# Caenorhabditis elegans oig-2 – Ig-like domain-containing protein [Q9XWM1]

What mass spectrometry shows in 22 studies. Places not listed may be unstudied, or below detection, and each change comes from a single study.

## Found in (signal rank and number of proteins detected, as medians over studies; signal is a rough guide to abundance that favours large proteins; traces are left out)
• dauer larva: #810 of 3100 (1 study)
• whole body: #1200 of 5100 (5 studies, 960 to 1500)
• adult worm: #800 of 2100 (1 study)
• whole organism: #1300 of 4100 (6 studies, 830 to 2900)
• whole animal: #1400 of 4700 (4 studies, 880 to 1800)
• larva: #1200 of 3300 (1 study)
• young adult: #2900 of 5200 (2 studies, 2600 to 3300)

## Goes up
• single whole adult Caenorhabditis elegans worms | adult day 10 vs adult day 1 | 2.6-fold (n=10)
• single whole adult Caenorhabditis elegans worms | adult day 5 vs adult day 1 | 2.5-fold (n=11)
• insoluble protein aggregates from Caenorhabditis elegans | day 6 vs day 0, wild type | 2-fold (n=3)
• 1-day-old adult Caenorhabditis elegans wild-type worms | cisplatin (300 ug/ml, 6 h) vs untreated | 1.8-fold (n=4)

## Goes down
• whole daf-2(e1370) mutant Caenorhabditis elegans larvae | L3 larvae (exiting dauer) vs dauer larvae | 2.7-fold (n=3)
• insoluble fraction of lysate from non-synchronized hsp-17 deletion Caenorhabditis elegans heated at 37 °C | added Sip1 vs no added chaperone | quantified only in lysate alone (n=4)

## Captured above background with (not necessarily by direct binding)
• streptavidin pull-downs from whole-worm lysates of Caenorhabditis elegans | SUTU-7::TurboID pull-down vs rab-3 promoter TurboID control pull-down | 32-fold (n=3)